Title: Cryptococcus neoformans Protein BMH2 (CNAG_05235) [J9VS17]

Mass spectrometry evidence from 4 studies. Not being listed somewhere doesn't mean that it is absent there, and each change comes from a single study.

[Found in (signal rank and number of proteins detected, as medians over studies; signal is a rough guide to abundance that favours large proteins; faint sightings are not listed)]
cultured cells  rank 27 of 2700 (3 studies, 17 to 52)

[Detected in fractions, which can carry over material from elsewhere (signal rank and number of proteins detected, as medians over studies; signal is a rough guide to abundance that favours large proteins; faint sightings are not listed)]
cultured cells, cytoplasm  rank 16 of 820 (1 study)

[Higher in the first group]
DMEM at 37°C and 5% CO2 vs YPD at 30°C, wild type, in Cryptococcus neoformans KN99 cells: 1.7× (n=4)